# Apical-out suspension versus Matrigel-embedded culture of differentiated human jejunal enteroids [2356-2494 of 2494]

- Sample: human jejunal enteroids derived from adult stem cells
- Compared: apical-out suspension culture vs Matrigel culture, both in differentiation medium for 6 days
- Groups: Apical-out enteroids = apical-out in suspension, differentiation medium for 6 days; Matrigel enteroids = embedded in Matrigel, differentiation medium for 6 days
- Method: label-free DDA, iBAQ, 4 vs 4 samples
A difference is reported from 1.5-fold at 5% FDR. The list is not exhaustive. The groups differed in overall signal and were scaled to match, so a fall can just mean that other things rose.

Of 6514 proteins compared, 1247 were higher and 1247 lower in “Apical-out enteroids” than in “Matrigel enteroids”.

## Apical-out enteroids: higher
- GOLIM4 (Golgi integral membrane protein 4)	1.6-fold
- CP (Ceruloplasmin)	1.6-fold
- ATP5F1C (ATP synthase F(1) complex subunit gamma, mitochondrial)	1.6-fold
- KRAS (GTPase KRas)	1.6-fold
- PHETA1 (Sesquipedalian-1)	1.6-fold
- LCLAT1 (Lysocardiolipin acyltransferase 1)	1.6-fold
- CAPZA2 (F-actin-capping protein subunit alpha-2)	1.6-fold
- Gnas (Guanine nucleotide-binding protein G(s) subunit alpha isoforms short)	1.6-fold
- LYPLA2 (Acyl-protein thioesterase 2)	1.6-fold
- DLST (Dihydrolipoyllysine-residue succinyltransferase component of 2-oxoglutarate dehydrogenase complex, mitochondrial)	1.6-fold
- SH3GL1 (Endophilin-A2)	1.6-fold
- VPS4B (Vacuolar protein sorting-associated protein 4B)	1.6-fold
- LAMB3 (Laminin subunit beta-3)	1.6-fold
- KTN1 (Kinectin)	1.6-fold
- TES (Testin)	1.6-fold
- CTNNA1 (Catenin alpha-1)	1.6-fold
- Rab1a (Ras-related protein Rab-1A)	1.6-fold
- CHDH (Choline dehydrogenase, mitochondrial)	1.6-fold
- RAB18 (Ras-related protein Rab-18)	1.6-fold
- ATP5PO (ATP synthase peripheral stalk subunit OSCP, mitochondrial)	1.6-fold
- COPE (Coatomer subunit epsilon)	1.6-fold
- DYNC1I2 (Cytoplasmic dynein 1 intermediate chain 2)	1.6-fold
- GSS (Glutathione synthetase)	1.6-fold
- SNX1 (Sorting nexin-1)	1.6-fold
- MAGT1 (Dolichyl-diphosphooligosaccharide--protein glycosyltransferase subunit MAGT1)	1.6-fold
- SEPTIN7 (Septin-7)	1.6-fold
- MCCC1 (Methylcrotonoyl-CoA carboxylase subunit alpha, mitochondrial)	1.6-fold
- CSNK2A1/CSNK2A3 (Casein kinase II subunit alpha)	1.6-fold
- DDT/DDTL (D-dopachrome decarboxylase)	1.6-fold
- Gnb1 (Guanine nucleotide-binding protein G(I)/G(S)/G(T) subunit beta-1)	1.6-fold
- PRKAG1 (5'-AMP-activated protein kinase subunit gamma-1)	1.6-fold
- PLCD3 (1-phosphatidylinositol 4,5-bisphosphate phosphodiesterase delta-3)	1.6-fold
- SCRN1 (Secernin-1)	1.6-fold
- CLDN7 (Claudin-7)	1.6-fold
- AP2A1 (AP-2 complex subunit alpha-1)	1.6-fold
- TJP2 (Tight junction protein 2)	1.6-fold
- Rac1/Rac3 (Ras-related C3 botulinum toxin substrate 1)	1.6-fold
- CLINT1 (Clathrin interactor 1)	1.6-fold
- MAP2K4 (Dual specificity mitogen-activated protein kinase kinase 4)	1.6-fold
- AP1B1 (AP-1 complex subunit beta-1)	1.6-fold
- MUC1 (Mucin-1)	1.6-fold
- CLIC1 (Chloride intracellular channel protein 1)	1.6-fold
- PRKCSH (Glucosidase 2 subunit beta)	1.6-fold
- CIRBP (Cold-inducible RNA-binding protein)	1.6-fold
- CFL1 (Cofilin-1)	1.6-fold
- GSN (Gelsolin)	1.6-fold
- RNMT (mRNA cap guanine-N(7) methyltransferase)	1.6-fold
- LANCL2 (LanC-like protein 2)	1.6-fold
- ACSF3 (Malonate--CoA ligase ACSF3, mitochondrial)	1.6-fold
- MDH1 (Malate dehydrogenase, cytoplasmic)	1.6-fold
- PDXK (Pyridoxal kinase)	1.6-fold
- LAMC2 (Laminin subunit gamma-2)	1.6-fold
- DDAH1 (N(G),N(G)-dimethylarginine dimethylaminohydrolase 1)	1.6-fold
- ATL3 (Atlastin-3)	1.6-fold
- DERA (Deoxyribose-phosphate aldolase)	1.6-fold
- PDCD10 (Programmed cell death protein 10)	1.6-fold
- CAST (Calpastatin)	1.6-fold
- MTPN (Myotrophin)	1.6-fold
- NDUFB9 (NADH dehydrogenase [ubiquinone] 1 beta subcomplex subunit 9)	1.6-fold
- ADSS2 (Adenylosuccinate synthetase isozyme 2)	1.6-fold
- USP9X (Ubiquitin carboxyl-terminal hydrolase 9X)	1.6-fold
- TSPAN13 (Tetraspanin-13)	1.6-fold
- MYCBP (c-Myc-binding protein)	1.6-fold
- ATP6V1A (V-type proton ATPase catalytic subunit A)	1.6-fold
- ATP5PB (ATP synthase peripheral stalk subunit b, mitochondrial)	1.6-fold
- FKBP2 (Peptidyl-prolyl cis-trans isomerase FKBP2)	1.6-fold
- PCCA (Propionyl-CoA carboxylase alpha chain, mitochondrial)	1.6-fold
- STK39 (STE20/SPS1-related proline-alanine-rich protein kinase)	1.6-fold
- AK2 (Adenylate kinase 2, mitochondrial)	1.6-fold
- CAPZB (F-actin-capping protein subunit beta)	1.6-fold
- FAAH (Fatty-acid amide hydrolase 1)	1.5-fold
- ERGIC1 (Endoplasmic reticulum-Golgi intermediate compartment protein 1)	1.5-fold
- FH (Fumarate hydratase, mitochondrial)	1.5-fold
- LPP (Lipoma-preferred partner)	1.5-fold
- Ndufab1 (Acyl carrier protein, mitochondrial)	1.5-fold
- TXN (Thioredoxin)	1.5-fold
- SLC25A4 (ADP/ATP translocase 1)	1.5-fold
- SLC25A13 (Electrogenic aspartate/glutamate antiporter SLC25A13, mitochondrial)	1.5-fold
- RHPN2 (Rhophilin-2)	1.5-fold
- PPCS (Phosphopantothenate--cysteine ligase)	1.5-fold
- PCCB (Propionyl-CoA carboxylase beta chain, mitochondrial)	1.5-fold
- CTTN (Src substrate cortactin)	1.5-fold
- GDAP1 (Ganglioside-induced differentiation-associated protein 1)	1.5-fold
- OCIAD2 (OCIA domain-containing protein 2)	1.5-fold
- NDUFB8 (NADH dehydrogenase [ubiquinone] 1 beta subcomplex subunit 8, mitochondrial)	1.5-fold
- CAPN1 (Calpain-1 catalytic subunit)	1.5-fold
- ECI1 (Enoyl-CoA delta isomerase 1, mitochondrial)	1.5-fold
- RNPEP (Aminopeptidase B)	1.5-fold
- LIN7C (Protein lin-7 homolog C)	1.5-fold
- OXSR1 (Serine/threonine-protein kinase OSR1)	1.5-fold
- POF1B (Protein POF1B)	1.5-fold
- VAMP8 (Vesicle-associated membrane protein 8)	1.5-fold
- NNT (NAD(P) transhydrogenase, mitochondrial)	1.5-fold
- RER1 (Protein RER1)	1.5-fold
- ARHGEF16 (Rho guanine nucleotide exchange factor 16)	1.5-fold
- IGBP1 (Immunoglobulin-binding protein 1)	1.5-fold
- SELENOF (Selenoprotein F)	1.5-fold
- PNPLA6 (Patatin-like phospholipase domain-containing protein 6)	1.5-fold
- GFUS (GDP-L-fucose synthase)	1.5-fold
- ATG12 (Ubiquitin-like protein ATG12)	1.5-fold
- STRN (Striatin)	1.5-fold
- CTNND1 (Catenin delta-1)	1.5-fold
- SLC25A6 (ADP/ATP translocase 3)	1.5-fold
- MICAL1 ([F-actin]-monooxygenase MICAL1)	1.5-fold
- NT5C2 (Cytosolic purine 5'-nucleotidase)	1.5-fold
- Arf6 (ADP-ribosylation factor 6)	1.5-fold

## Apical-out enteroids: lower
- EIF3H (Eukaryotic translation initiation factor 3 subunit H)	1.6-fold
- RRP1 (Ribosomal RNA processing protein 1 homolog A)	1.6-fold
- RUVBL1 (RuvB-like 1)	1.6-fold
- EIF4G1 (Eukaryotic translation initiation factor 4 gamma 1)	1.6-fold
- ALG1 (Chitobiosyldiphosphodolichol beta-mannosyltransferase)	1.6-fold
- EIF2B3 (Translation initiation factor eIF2B subunit gamma)	1.6-fold
- NELFB (Negative elongation factor B)	1.5-fold
- EIF3B (Eukaryotic translation initiation factor 3 subunit B)	1.5-fold
- C19orf25 (UPF0449 protein C19orf25)	1.5-fold
- NARS2 (Asparaginyl-tRNA synthetase)	1.5-fold
- RPA1 (Replication protein A 70 kDa DNA-binding subunit)	1.5-fold
- Rpl30 (Large ribosomal subunit protein eL30)	1.5-fold
- SF3B3 (Splicing factor 3B subunit 3)	1.5-fold
- JPT2 (Jupiter microtubule associated homolog 2)	1.5-fold
- HNRNPR (Heterogeneous nuclear ribonucleoprotein R)	1.5-fold
- PRPF19 (Pre-mRNA-processing factor 19)	1.5-fold
- TIAL1 (Nucleolysin TIAR)	1.5-fold
- GCA (Grancalcin)	1.5-fold
- RPL13A (Large ribosomal subunit protein uL13)	1.5-fold
- DHCR7 (7-dehydrocholesterol reductase)	1.5-fold
- PPP3CA (Protein phosphatase 3 catalytic subunit alpha)	1.5-fold
- CKAP4 (Cytoskeleton-associated protein 4)	1.5-fold
- XRN2 (5'-3' exoribonuclease 2)	1.5-fold
- Snrpf (Small nuclear ribonucleoprotein F)	1.5-fold
- Rps29 (Small ribosomal subunit protein uS14)	1.5-fold
- FUBP3 (Far upstream element-binding protein 3)	1.5-fold
- Rps6 (Small ribosomal subunit protein eS6)	1.5-fold
- CHMP4A (Charged multivesicular body protein 4a)	1.5-fold
- SARNP (SAP domain-containing ribonucleoprotein)	1.5-fold
- NCL (Nucleolin)	1.5-fold
- SKIC2 (Superkiller complex protein 2)	1.5-fold
- NUMA1 (Nuclear mitotic apparatus protein 1)	1.5-fold
- Hnrnpa1 (Heterogeneous nuclear ribonucleoprotein A1)	1.5-fold